Mus musculus Centriole and centriolar satellite protein OFD1 (Ofd1)

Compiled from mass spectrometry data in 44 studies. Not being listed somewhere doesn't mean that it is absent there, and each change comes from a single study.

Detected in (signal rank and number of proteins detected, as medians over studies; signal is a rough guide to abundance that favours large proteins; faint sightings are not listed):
- cortical GFP-negative cells; rank 770 of 3900 (2 studies, 690 to 850)
- urine; rank 400 of 580 (1 study)
- MH22a cells; rank 1400 of 6300 (1 study)
- B cells; rank 2200 of 7500 (1 study)
- spermatocytes; rank 2300 of 7000 (1 study)
- spermatogonia; rank 2400 of 7300 (1 study)
- cortical astrocytes; rank 2300 of 6500 (1 study)
- NSC-34 cells; rank 2500 of 6300 (1 study)
- MIN6 cells; rank 3600 of 8300 (1 study)
- N9 microglia; rank 3200 of 6300 (1 study)
- CD4+ T cells; rank 3600 of 7100 (2 studies, 3300 to 3900)
- naive CD4+ T cells; rank 3100 of 4500 (1 study)
- testis; rank 4600 of 9600 (2 studies, 3400 to 5800)
- pluripotent stem cells; rank 4400 of 7000 (1 study)
- mini-oocytes; rank 4100 of 6000 (1 study)
- embryonic fibroblasts; rank 4700 of 7700 (3 studies, 2900 to 5300)
- microglia; rank 4900 of 8000 (2 studies, 4400 to 5300)
- B16-F10 cells; rank 4900 of 7400 (1 study)
- colon epithelial cells; rank 5100 of 7700 (1 study)
- ML-1 cells; rank 4800 of 7000 (1 study)
- Th2 cells; rank 5000 of 7200 (1 study)
- IMG microglial cells; rank 5500 of 8100 (1 study)
- bone marrow-derived macrophages; rank 5400 of 7800 (1 study)
- lung; rank 6200 of 9700 (1 study)
- hepatoma cells; rank 6000 of 8600 (1 study)
- glomeruli; rank 6500 of 9700 (1 study)
- kidney; rank 7100 of 11000 (1 study)
- liver; rank 7300 of 11000 (1 study)

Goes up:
- methyl beta-cyclodextrin (6 h) vs vehicle [membrane fraction of bone marrow cells from INR leukemic mice cultured ex vivo]: 1.5x (n=3)
- Usp30 knockout vs wild type, both restimulated with anti-CD3 for 4.5 h plus cycloheximide [in vitro activated cytotoxic T lymphocytes from mouse, maintained in IL-2]: 2x (n=4)
- 120 h vs 0 h [mouse embryonic stem cell-derived gastruloids]: 1.6x (n=3)
- wild-type Citrobacter rodentium infection vs uninfected [intestinal epithelial cells isolated from the colon of mice]: 1.4x (n=2)

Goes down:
- TLR9 ligand added vs none, in wild-type B cells stimulated with anti-IgM and anti-CD40 [splenic CD23+ B cells from mice, purified and stimulated in vitro]: 1.3x (n=4)
- TLR9 ligand added vs none, in Rock1 knockout B cells stimulated with anti-IgM and anti-CD40 [splenic CD23+ B cells from mice, purified and stimulated in vitro]: 1.3x (n=4)
- anti-CD40 + IL-4 (40 h) vs naive [B cells purified from lymph nodes of adult C57BL/6 mice]: 2x (n=3)
- anti-IgM + anti-CD40 (40 h) vs naive [B cells purified from lymph nodes of adult C57BL/6 mice]: 1.8x (n=3)
- anti-IgM + anti-CD40 + IL-4 (40 h) vs naive [B cells purified from lymph nodes of adult C57BL/6 mice]: 3.3x (n=3)
- anti-IgM + IL-4 (40 h) vs naive [B cells purified from lymph nodes of adult C57BL/6 mice]: 2.6x (n=3)
- 6-AN/Cys@ZIF-8 (24 h) vs untreated [mouse Hepa1-6 hepatoma cells]: 1.6x (n=4)
- postnatal day 15 vs day 10 [oocytes isolated from mouse ovaries]: 2.5x (n=6)
- round spermatids vs late diplotene spermatocytes [sorted male germ cells from mouse testis]: 5.7x (n=3)

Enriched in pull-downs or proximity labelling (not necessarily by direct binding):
- Homer1 intrabody-TurboID vs control TurboID [biotinylated proteins captured from hippocampal CA1 pyramidal neurons of mice]: 3.4x (n=4)
- BirA*-TRIP6 proximity labelling vs BirA* alone [streptavidin pull-downs of biotinylated proteins from mouse im-PSC-C2 pancreatic fibroblasts]: quantified only in TRIP6 bait (n=3)
- BIN1 isoform 1-TurboID vs cytosolic TurboID proximity labeling [streptavidin pull-downs of TurboID-biotinylated proteins from mouse N2a neuroblastoma cells stably expressing TurboID, labelled with 50 µM biotin for 30 min]: 2.8x (n=3)

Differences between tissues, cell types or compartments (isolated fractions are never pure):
- GFP-positive interneurons vs GFP-negative cells, both from sham mice [Mus musculus]: 6.3x lower (n=6)
- GFP-positive interneurons vs GFP-negative cells, both sham [Mus musculus]: 7.7x lower (n=6)
- lung vs liver [Mus musculus membranes]: 2.8x higher (n=3)

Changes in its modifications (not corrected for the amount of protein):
- S619 and/or S620 and/or S623 phosphorylation (Q80Z25): JAK2 V617F vs wild-type JAK2, both untreated [mouse Ba/F3 pro-B cells expressing JAK2]: quantified only in V617F untreated (n=4)
- S619 and/or S620 and/or S623 phosphorylation (Q80Z25): MEK inhibitor vs DMSO [mouse Ba/F3 pro-B cells expressing JAK2 V617F]: quantified only in DMSO (n=4)
- S664 phosphorylation (Q80Z25): TNF vs untreated, both unstimulated [mouse 3T3-L1 adipocytes differentiated in culture]: 1.6x higher (n=4)
- S664 phosphorylation (Q80Z25): JAK2 V617F vs wild-type JAK2, both untreated [mouse Ba/F3 pro-B cells expressing JAK2]: 1.9x lower (n=4)
- S791 phosphorylation (Q80Z25): JAK2 V617F vs wild-type JAK2, both untreated [mouse Ba/F3 pro-B cells expressing JAK2]: 2x lower (n=4)
- S791 phosphorylation (Q80Z25): EPO vs untreated, wild-type JAK2 [mouse Ba/F3 pro-B cells expressing JAK2]: 1.9x lower (n=4)
- S791 phosphorylation (Q80Z25): day 3 vs day 1 after plating, Erk1 R84H [mouse NIH3T3 cell clones stably expressing human Erk1]: 2.3x lower (n=3)
- S829 phosphorylation (Q80Z25): JAK2 V617F vs wild-type JAK2, both untreated [mouse Ba/F3 pro-B cells expressing JAK2]: 2.6x higher (n=4)
- S829 phosphorylation (Q80Z25): EPO vs untreated, wild-type JAK2 [mouse Ba/F3 pro-B cells expressing JAK2]: 2.8x higher (n=4)
- S829 phosphorylation (Q80Z25): ruxolitinib and EPO vs EPO alone, wild-type JAK2 [mouse Ba/F3 pro-B cells expressing JAK2]: 3x lower (n=4)